Protein content of whole testis from uninfected adult male CD-1 mice (rows 1–347 of 695)

Whole testes were taken from uninfected adult male CD-1 mice that served as controls in a study of chronic Trypanosoma cruzi infection, the cause of Chagas disease. The testes were rinsed, homogenized in urea buffer and digested with trypsin. Left and right testes were analyzed separately. The testis combines developing sperm cells, Sertoli cells that support them, and testosterone-producing Leydig cells between the tubules.

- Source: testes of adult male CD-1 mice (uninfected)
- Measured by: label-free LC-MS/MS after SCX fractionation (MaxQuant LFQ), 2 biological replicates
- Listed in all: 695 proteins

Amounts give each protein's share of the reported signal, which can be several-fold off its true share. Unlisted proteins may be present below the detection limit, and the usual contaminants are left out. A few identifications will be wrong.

- Ldhc, L-lactate dehydrogenase C chain: 4.7%
- Actb, Actin, cytoplasmic 1: 3.4%
- Tuba3a, Tubulin alpha-3 chain: 2.9%
- Hspa2, Heat shock-related 70 kDa protein 2: 2.5%
- Hsp90aa1, Heat shock protein HSP 90-alpha: 2.4%
- Calm3/Calm2/Calm1, Calmodulin-3: 2.1%
- Aldh1a1, Aldehyde dehydrogenase 1A1: 1.8%
- Hsp90b1, Endoplasmin: 1.7%
- Gstm2, Glutathione S-transferase Mu 2: 1.6%
- H4c1, Histone H4: 1.5%
- Pebp1, Phosphatidylethanolamine-binding protein 1: 1.5%
- Tubb4b/Tubb4a, Tubulin beta-4B chain: 1.3%
- H2ax/H2ac21, Histone H2AX: 1.3%
- Gstm1, Glutathione S-transferase Mu 1: 1.2%
- Hspa5, Endoplasmic reticulum chaperone BiP: 1.1%
- Pdia3, Protein disulfide-isomerase A3: 1%
- Eef1a1, Elongation factor 1-alpha 1: 0.89%
- Ywhaz, 14-3-3 protein zeta/delta: 0.83%
- Vcp, Transitional endoplasmic reticulum ATPase: 0.82%
- Ppia, Peptidyl-prolyl cis-trans isomerase A: 0.8%
- Hist1h2bp/H2bc12/H2bc4/…, Histone H2B type 1-P: 0.75%
- Atp5f1b, ATP synthase F(1) complex catalytic subunit beta, mitochondrial: 0.67%
- Bhmt, Betaine--homocysteine S-methyltransferase 1: 0.63%
- Serpina3k, Serine protease inhibitor A3K: 0.6%
- Calr, Calreticulin: 0.6%
- Hspa4l, Heat shock 70 kDa protein 4L: 0.59%
- Atp5f1a, ATP synthase F(1) complex subunit alpha, mitochondrial: 0.57%
- Cyp17a1, Steroid 17-alpha-hydroxylase/17,20 lyase: 0.57%
- Vim, Vimentin: 0.54%
- Pgk2, Phosphoglycerate kinase 2: 0.54%
- Ywhae, 14-3-3 protein epsilon: 0.52%
- Hsp90ab1, Heat shock protein HSP 90-beta: 0.51%
- Sod1, Superoxide dismutase [Cu-Zn]: 0.5%
- Pgam2, Phosphoglycerate mutase 2: 0.45%
- Pgp, Glycerol-3-phosphate phosphatase: 0.45%
- Pkm, Pyruvate kinase PKM: 0.44%
- Akr1b1, Aldo-keto reductase family 1 member B1: 0.43%
- Aldh2, Aldehyde dehydrogenase, mitochondrial: 0.41%
- Prdx1, Peroxiredoxin-1: 0.41%
- Gpx4, Phospholipid hydroperoxide glutathione peroxidase GPX4: 0.39%
- Me1, NADP-dependent malic enzyme: 0.38%
- Gstm5, Glutathione S-transferase Mu 5: 0.36%
- Dpep3, Dipeptidase 3: 0.35%
- Ybx2, Y-box-binding protein 2: 0.34%
- Hnrnpk, Heterogeneous nuclear ribonucleoprotein K: 0.33%
- Gapdh, Glyceraldehyde-3-phosphate dehydrogenase: 0.33%
- Hnrnpa2b1, Heterogeneous nuclear ribonucleoproteins A2/B1: 0.32%
- H3c2/H3c1/H3-3a/…, Histone H3.2: 0.32%
- Cct3, T-complex protein 1 subunit gamma: 0.32%
- Pabpc1, Polyadenylate-binding protein 1: 0.32%
- Eef1g, Elongation factor 1-gamma: 0.32%
- Aco2, Aconitate hydratase, mitochondrial: 0.31%
- Hspa8, Heat shock cognate 71 kDa protein: 0.31%
- Akap4, A-kinase anchor protein 4: 0.31%
- Cct2, T-complex protein 1 subunit beta: 0.31%
- Cct4, T-complex protein 1 subunit delta: 0.31%
- Ephx1, Epoxide hydrolase 1: 0.3%
- Prdx6, Peroxiredoxin-6: 0.3%
- Mdh2, Malate dehydrogenase, mitochondrial: 0.3%
- Pdia6, Protein disulfide-isomerase A6: 0.3%
- Prdx4, Peroxiredoxin-4: 0.29%
- Cct8, T-complex protein 1 subunit theta: 0.28%
- Cltc, Clathrin heavy chain 1: 0.28%
- Uba52/Rps27a/Ubb/…, Ubiquitin-ribosomal protein eL40 fusion protein: 0.28%
- Nme2, Nucleoside diphosphate kinase B: 0.27%
- Vdac2, Non-selective voltage-gated ion channel VDAC2: 0.27%
- Slc25a31, ADP/ATP translocase 4: 0.26%
- Trim28, Transcription intermediary factor 1-beta: 0.26%
- Eno1, Alpha-enolase: 0.26%
- Hbb-b2, Hemoglobin subunit beta-2: 0.25%
- Prdx2, Peroxiredoxin-2: 0.25%
- Actc1/Acta2/Actg2/…, Actin, alpha cardiac muscle 1: 0.25%
- Hmgcs2, Hydroxymethylglutaryl-CoA synthase, mitochondrial: 0.24%
- Cct6a, T-complex protein 1 subunit zeta: 0.24%
- Tuba1a/Tuba1c, Tubulin alpha-1A chain: 0.23%
- Nasp, Nuclear autoantigenic sperm protein: 0.23%
- Acyp1, Acylphosphatase-1: 0.23%
- Aldoa, Fructose-bisphosphate aldolase A: 0.22%
- Dars1, Aspartate--tRNA ligase, cytoplasmic: 0.22%
- Dbi, Acyl-CoA-binding protein: 0.22%
- Arl3, ADP-ribosylation factor-like protein 3: 0.21%
- Prdx5, Peroxiredoxin-5, mitochondrial: 0.21%
- Hnrnpm, Heterogeneous nuclear ribonucleoprotein M: 0.21%
- Rsph1, Radial spoke head 1 homolog: 0.21%
- Hyou1, Hypoxia up-regulated protein 1: 0.21%
- Cct5, T-complex protein 1 subunit epsilon: 0.21%
- Cct7, T-complex protein 1 subunit eta: 0.21%
- Slc2a3, Solute carrier family 2, facilitated glucose transporter member 3: 0.2%
- Tkfc, Triokinase/FMN cyclase: 0.2%
- Pgam1, Phosphoglycerate mutase 1: 0.2%
- Rplp2, Large ribosomal subunit protein P2: 0.2%
- Eef2, Elongation factor 2: 0.2%
- Pdha2, Pyruvate dehydrogenase E1 component subunit alpha, testis-specific form, mitochondrial: 0.2%
- Ipo5, Importin-5: 0.2%
- H1-6, Histone H1t: 0.2%
- Cand1, Cullin-associated NEDD8-dissociated protein 1: 0.19%
- Fabp9, Fatty acid-binding protein 9: 0.19%
- Hspa4, Heat shock 70 kDa protein 4: 0.19%
- Ddt, D-dopachrome decarboxylase: 0.19%
- Cabs1, Calcium-binding and spermatid-specific protein 1: 0.18%
- Dlat, Dihydrolipoyllysine-residue acetyltransferase component of pyruvate dehydrogenase complex, mitochondrial: 0.18%
- Dnpep, Aspartyl aminopeptidase: 0.18%
- Tpp2, Tripeptidyl-peptidase 2: 0.18%
- Ran/Rasl2-9, GTP-binding nuclear protein Ran: 0.18%
- Apoa1, Apolipoprotein A-I: 0.17%
- Cfl1, Cofilin-1: 0.17%
- Pfn1, Profilin-1: 0.17%
- Stip1, Stress-induced-phosphoprotein 1: 0.17%
- Tubb5, Tubulin beta-5 chain: 0.17%
- Vdac3, Non-selective voltage-gated ion channel VDAC3: 0.16%
- Acsbg1, Long-chain-fatty-acid--CoA ligase ACSBG1: 0.16%
- Fabp3, Fatty acid-binding protein, heart: 0.16%
- Tcp1, T-complex protein 1 subunit alpha: 0.16%
- Odf2, Outer dense fiber protein 2: 0.16%
- Hsd3b1, 3 beta-hydroxysteroid dehydrogenase/Delta 5-->4-isomerase type 1: 0.16%
- Pcbp1, Poly(rC)-binding protein 1: 0.16%
- Ldhb, L-lactate dehydrogenase B chain: 0.16%
- Serpina1c/Serpina1a, Alpha-1-antitrypsin 1-3: 0.16%
- Rplp1, Large ribosomal subunit protein P1: 0.16%
- Acaa2, 3-ketoacyl-CoA thiolase, mitochondrial: 0.16%
- Pdhb, Pyruvate dehydrogenase E1 component subunit beta, mitochondrial: 0.15%
- Sccpdh, Saccharopine dehydrogenase-like oxidoreductase: 0.15%
- Spa17, Sperm surface protein Sp17: 0.15%
- Pcbp2/Pcbp3, Poly(rC)-binding protein 2: 0.15%
- Uba1, Ubiquitin-like modifier-activating enzyme 1: 0.15%
- Col1a2, Collagen alpha-2(I) chain: 0.15%
- Tex101, Testis-expressed protein 101: 0.15%
- Slc3a2, Amino acid transporter heavy chain SLC3A2: 0.15%
- Ube2l3, Ubiquitin-conjugating enzyme E2 L3: 0.15%
- Ddx5, Probable ATP-dependent RNA helicase DDX5: 0.15%
- Oxct2a/Oxct2b, Succinyl-CoA:3-ketoacid coenzyme A transferase 2A, mitochondrial: 0.14%
- Idh1, Isocitrate dehydrogenase [NADP] cytoplasmic: 0.14%
- Ywhaq, 14-3-3 protein theta: 0.14%
- Matr3, Matrin-3: 0.14%
- Piwil1, Piwi-like protein 1: 0.14%
- Ptges3, Prostaglandin E synthase 3: 0.14%
- Ybx3, Y-box-binding protein 3: 0.14%
- Clgn, Calmegin: 0.14%
- Bsg, Basigin: 0.14%
- Mif, Macrophage migration inhibitory factor: 0.13%
- Col1a1, Collagen alpha-1(I) chain: 0.13%
- Ptpa, Serine/threonine-protein phosphatase 2A activator: 0.13%
- Ppp1cc/Ppp1ca, Serine/threonine-protein phosphatase PP1-gamma catalytic subunit: 0.13%
- Hnrnpu, Heterogeneous nuclear ribonucleoprotein U: 0.13%
- Asrgl1, Isoaspartyl peptidase/L-asparaginase: 0.13%
- Tkt, Transketolase: 0.13%
- Ube2n, Ubiquitin-conjugating enzyme E2 N: 0.13%
- Isyna1, Inositol-3-phosphate synthase 1: 0.13%
- Col6a1, Collagen alpha-1(VI) chain: 0.13%
- Sucla2, Succinate--CoA ligase [ADP-forming] subunit beta, mitochondrial: 0.12%
- Ass1, Argininosuccinate synthase: 0.12%
- Psap, Prosaposin: 0.12%
- Uqcrc1, Cytochrome b-c1 complex subunit 1, mitochondrial: 0.12%
- Hnrnph1/Hnrnph2, Heterogeneous nuclear ribonucleoprotein H: 0.12%
- Ddx39b/Ddx39a, Spliceosome RNA helicase Ddx39b: 0.12%
- Lgals1, Galectin-1: 0.12%
- Rpsa, Small ribosomal subunit protein uS2: 0.12%
- Hspd1, 60 kDa heat shock protein, mitochondrial: 0.12%
- Uchl1, Ubiquitin carboxyl-terminal hydrolase isozyme L1: 0.12%
- Dazap1, DAZ-associated protein 1: 0.11%
- Anxa2, Annexin A2: 0.11%
- Dync1h1, Cytoplasmic dynein 1 heavy chain 1: 0.11%
- Fbp1, Fructose-1,6-bisphosphatase 1: 0.11%
- Hspe1, 10 kDa heat shock protein, mitochondrial: 0.11%
- Uchl3, Ubiquitin carboxyl-terminal hydrolase isozyme L3: 0.11%
- Pgk1, Phosphoglycerate kinase 1: 0.11%
- Acat1, Acetyl-CoA acetyltransferase, mitochondrial: 0.11%
- Mdh1, Malate dehydrogenase, cytoplasmic: 0.11%
- Ak1, Adenylate kinase isoenzyme 1: 0.1%
- Manf, Mesencephalic astrocyte-derived neurotrophic factor: 0.1%
- Psip1, PC4 and SFRS1-interacting protein: 0.1%
- Tpi1, Triosephosphate isomerase: 0.1%
- Rps20, Small ribosomal subunit protein uS10: 0.1%
- Glul, Glutamine synthetase: 0.1%
- Hadha, Trifunctional enzyme subunit alpha, mitochondrial: 0.1%
- Hadhb, Trifunctional enzyme subunit beta, mitochondrial: 0.1%
- Sfpq, Splicing factor, proline- and glutamine-rich: 0.1%
- Ruvbl1, RuvB-like 1: 0.099%
- Hnrnpd, Heterogeneous nuclear ribonucleoprotein D0: 0.098%
- Spata20, Spermatogenesis-associated protein 20: 0.097%
- Afg2a/Katnal2, ATPase family gene 2 protein homolog A: 0.097%
- Selenbp2/Selenbp1, Selenium-binding protein 2: 0.097%
- Ndufs1, NADH-ubiquinone oxidoreductase 75 kDa subunit, mitochondrial: 0.095%
- Atox1, Copper transport protein ATOX1: 0.093%
- Suclg1, Succinate--CoA ligase [ADP/GDP-forming] subunit alpha, mitochondrial: 0.092%
- Hsd17b4, Peroxisomal multifunctional enzyme type 2: 0.092%
- Eif4a2, Eukaryotic initiation factor 4A-II: 0.092%
- Mtco2, Cytochrome c oxidase subunit 2: 0.092%
- Akr1a1, Aldo-keto reductase family 1 member A1: 0.091%
- Lum, Lumican: 0.09%
- Rpn1, Dolichyl-diphosphooligosaccharide--protein glycosyltransferase subunit 1: 0.09%
- Lztfl1, Leucine zipper transcription factor-like protein 1: 0.09%
- Anxa5, Annexin A5: 0.089%
- Uqcrc2, Cytochrome b-c1 complex subunit 2, mitochondrial: 0.089%
- Vapa, Vesicle-associated membrane protein-associated protein A: 0.089%
- Xpnpep1, Xaa-Pro aminopeptidase 1: 0.088%
- H1-1, Histone H1.1: 0.088%
- Ldha, L-lactate dehydrogenase A chain: 0.087%
- Hnrnpa3, Heterogeneous nuclear ribonucleoprotein A3: 0.087%
- Ptbp2, Polypyrimidine tract-binding protein 2: 0.087%
- Rpl12, Large ribosomal subunit protein uL11: 0.087%
- Cyb5r3, NADH-cytochrome b5 reductase 3: 0.086%
- Akap12, A-kinase anchor protein 12: 0.086%
- Irgc, Interferon-inducible GTPase 5: 0.086%
- Ddx4, ATP-dependent RNA helicase DDX4: 0.085%
- Rplp0, Large ribosomal subunit protein uL10: 0.085%
- Rab1b, Ras-related protein Rab-1B: 0.085%
- Ywhab, 14-3-3 protein beta/alpha: 0.084%
- Park7, Parkinson disease protein 7 homolog: 0.084%
- Cyc1, Cytochrome c1, heme protein, mitochondrial: 0.084%
- Pdilt, Protein disulfide-isomerase-like protein of the testis: 0.084%
- Rpn2, Dolichyl-diphosphooligosaccharide--protein glycosyltransferase subunit 2: 0.083%
- Tst, Thiosulfate sulfurtransferase: 0.082%
- Gpi, Glucose-6-phosphate isomerase: 0.08%
- Dld, Dihydrolipoyl dehydrogenase, mitochondrial: 0.079%
- Cap1, Adenylyl cyclase-associated protein 1: 0.079%
- Eif4a1, Eukaryotic initiation factor 4A-I: 0.079%
- Rps3, Small ribosomal subunit protein uS3: 0.079%
- Hspa1l, Heat shock 70 kDa protein 1-like: 0.078%
- Gdi2, Rab GDP dissociation inhibitor beta: 0.078%
- D1Pas1/Ddx3x/Ddx3y, Putative ATP-dependent RNA helicase Pl10: 0.078%
- Srsf3, Serine/arginine-rich splicing factor 3: 0.077%
- Dstn, Destrin: 0.077%
- Dynll1/Dynll2, Dynein light chain 1, cytoplasmic: 0.075%
- Stmn1, Stathmin: 0.075%
- Basp1, Brain acid soluble protein 1: 0.074%
- Eef1d, Elongation factor 1-delta: 0.074%
- Thop1, Thimet oligopeptidase: 0.073%
- Rps18, Small ribosomal subunit protein uS13: 0.072%
- Lypd4, Ly6/PLAUR domain-containing protein 4: 0.071%
- Akr1b8, Aldose reductase-related protein 2: 0.071%
- Phb1, Prohibitin 1: 0.07%
- Pgd, 6-phosphogluconate dehydrogenase, decarboxylating: 0.07%
- Hpx, Hemopexin: 0.07%
- Crat, Carnitine O-acetyltransferase: 0.069%
- St13, Hsc70-interacting protein: 0.069%
- Cycs, Cytochrome c, somatic: 0.069%
- Ncl, Nucleolin: 0.069%
- Rack1, Small ribosomal subunit protein RACK1: 0.068%
- Hspa9, Stress-70 protein, mitochondrial: 0.068%
- Cpt2, Carnitine O-palmitoyltransferase 2, mitochondrial: 0.068%
- Lrrc59, Leucine-rich repeat-containing protein 59: 0.068%
- Ace, Angiotensin-converting enzyme: 0.068%
- Ces1d, Carboxylesterase 1D: 0.068%
- H1-4, Histone H1.4: 0.068%
- Gmfb, Glia maturation factor beta: 0.067%
- Cox5a, Cytochrome c oxidase subunit 5A, mitochondrial: 0.067%
- Acaa1a/Acaa1b, 3-ketoacyl-CoA thiolase A, peroxisomal: 0.067%
- Macroh2a1, Core histone macro-H2A.1: 0.066%
- Mars1, Methionine--tRNA ligase, cytoplasmic: 0.066%
- Clu, Clusterin: 0.066%
- Acrbp, Acrosin-binding protein: 0.065%
- Pgls, 6-phosphogluconolactonase: 0.065%
- Rps5, Small ribosomal subunit protein uS7: 0.064%
- Psmc2, 26S proteasome regulatory subunit 7: 0.064%
- Rpl23, Large ribosomal subunit protein uL14: 0.063%
- Npm1, Nucleophosmin: 0.063%
- Tcp11, T-complex protein 11: 0.063%
- Ropn1l, Ropporin-1-like protein: 0.063%
- Usp5, Ubiquitin carboxyl-terminal hydrolase 5: 0.063%
- Tpt1, Translationally-controlled tumor protein: 0.063%
- Cs, Citrate synthase, mitochondrial: 0.062%
- Psma6, Proteasome subunit alpha type-6: 0.062%
- Ahcy, Adenosylhomocysteinase: 0.062%
- Etfa, Electron transfer flavoprotein subunit alpha, mitochondrial: 0.061%
- Atp5po, ATP synthase peripheral stalk subunit OSCP, mitochondrial: 0.061%
- U2af2, Splicing factor U2AF 65 kDa subunit: 0.061%
- Pspc1, Paraspeckle component 1: 0.061%
- Atp2a2, Sarcoplasmic/endoplasmic reticulum calcium ATPase 2: 0.061%
- Cenpv, Centromere protein V: 0.06%
- Khsrp, Far upstream element-binding protein 2: 0.06%
- Fkbp4, Peptidyl-prolyl cis-trans isomerase FKBP4: 0.06%
- Capza1, F-actin-capping protein subunit alpha-1: 0.06%
- Cfap36, Cilia- and flagella-associated protein 36: 0.06%
- Ranbp1, Ran-specific GTPase-activating protein: 0.06%
- Psmc1, 26S proteasome regulatory subunit 4: 0.06%
- Map4, Microtubule-associated protein 4: 0.059%
- Akap3, A-kinase anchor protein 3: 0.059%
- Cse1l, Exportin-2: 0.059%
- Acat2, Acetyl-CoA acetyltransferase, cytosolic: 0.059%
- Sord, Sorbitol dehydrogenase: 0.059%
- Bcat2, Branched-chain-amino-acid aminotransferase, mitochondrial: 0.058%
- Rps13, Small ribosomal subunit protein uS15: 0.058%
- Srsf1, Serine/arginine-rich splicing factor 1: 0.058%
- Rpl27a, Large ribosomal subunit protein uL15: 0.057%
- Ppt1, Palmitoyl-protein thioesterase 1: 0.057%
- Myh11, Myosin-11: 0.057%
- Canx, Calnexin: 0.057%
- Nap1l4, Nucleosome assembly protein 1-like 4: 0.056%
- Phb2, Prohibitin-2: 0.056%
- Dnaja4, DnaJ homolog subfamily A member 4: 0.056%
- Rps6, Small ribosomal subunit protein eS6: 0.056%
- Tdrd6, Tudor domain-containing protein 6: 0.055%
- Pdia4, Protein disulfide-isomerase A4: 0.055%
- Rps12, Small ribosomal subunit protein eS12: 0.055%
- Aldh9a1, 4-trimethylaminobutyraldehyde dehydrogenase: 0.055%
- Uqcrfs1, Cytochrome b-c1 complex subunit Rieske, mitochondrial: 0.055%
- Rps3a, Small ribosomal subunit protein eS1: 0.055%
- Arhgdia, Rho GDP-dissociation inhibitor 1: 0.055%
- Dcn, Decorin: 0.054%
- Myl6, Myosin light polypeptide 6: 0.054%
- Aldh1l1, Cytosolic 10-formyltetrahydrofolate dehydrogenase: 0.054%
- Gstp1, Glutathione S-transferase P 1: 0.054%
- Prkar1a, cAMP-dependent protein kinase type I-alpha regulatory subunit: 0.053%
- Rab11b/Rab11a, Ras-related protein Rab-11B: 0.053%
- Sf3b3, Splicing factor 3B subunit 3: 0.053%
- Ptbp1, Polypyrimidine tract-binding protein 1: 0.052%
- Aldh7a1, Alpha-aminoadipic semialdehyde dehydrogenase: 0.052%
- Tuba8, Tubulin alpha-8 chain: 0.052%
- Rpl18, Large ribosomal subunit protein eL18: 0.052%
- Kpnb1, Importin subunit beta-1: 0.051%
- Dnah17, Dynein axonemal heavy chain 17: 0.051%
- P4hb, Protein disulfide-isomerase: 0.051%
- Psmc3, 26S proteasome regulatory subunit 6A: 0.05%
- Nme1, Nucleoside diphosphate kinase A: 0.05%
- Ywhag, 14-3-3 protein gamma: 0.05%
- Sdha, Succinate dehydrogenase [ubiquinone] flavoprotein subunit, mitochondrial: 0.049%
- Ropn1, Ropporin-1: 0.049%
- Hnrnpab, Heterogeneous nuclear ribonucleoprotein A/B: 0.049%
- Psmd1, 26S proteasome non-ATPase regulatory subunit 1: 0.049%
- Actr1a, Alpha-centractin: 0.049%
- Psmc5, 26S proteasome regulatory subunit 8: 0.049%
- Mtch2, Mitochondrial carrier homolog 2: 0.048%
- Eif2s1, Eukaryotic translation initiation factor 2 subunit 1: 0.048%
- Vcl, Vinculin: 0.048%
- Rpl30, Large ribosomal subunit protein eL30: 0.047%
- Chchd2, Coiled-coil-helix-coiled-coil-helix domain-containing protein 2: 0.047%
- Psmb2, Proteasome subunit beta type-2: 0.047%
- Rab2a/Rab2b, Ras-related protein Rab-2A: 0.047%
- Rbbp4, Histone-binding protein RBBP4: 0.047%
- Dbil5, Diazepam-binding inhibitor-like 5: 0.047%
- Rps14, Small ribosomal subunit protein uS11: 0.046%
- Etfb, Electron transfer flavoprotein subunit beta: 0.046%
- Ube2v2/Ube2v1, Ubiquitin-conjugating enzyme E2 variant 2: 0.046%
- Aldh1b1, Aldehyde dehydrogenase X, mitochondrial: 0.046%
- Rpl4, Large ribosomal subunit protein uL4: 0.046%
- Anp32b, Acidic leucine-rich nuclear phosphoprotein 32 family member B: 0.045%
- Atp6v1a, V-type proton ATPase catalytic subunit A: 0.045%
- Cyp11a1, Cholesterol side-chain cleavage enzyme, mitochondrial: 0.045%
- Rpl7a, Large ribosomal subunit protein eL8: 0.045%
- Adad1, Adenosine deaminase domain-containing protein 1: 0.045%
- Ruvbl2, RuvB-like 2: 0.045%
- Ahsg, Alpha-2-HS-glycoprotein: 0.045%
- Ppp2r1a, Serine/threonine-protein phosphatase 2A 65 kDa regulatory subunit A alpha isoform: 0.045%
- Ptgr1, Prostaglandin reductase 1: 0.045%
- Eif5a2/Eif5a, Eukaryotic translation initiation factor 5A-2: 0.044%
- Prxl2a, Peroxiredoxin-like 2A: 0.044%

Germ-cell-specific isoforms are prominent: lactate dehydrogenase C, phosphoglycerate kinase 2 and the chaperone Hspa2 all replace somatic counterparts during sperm development. Cyp17a1, an enzyme of testosterone synthesis, marks the Leydig cells.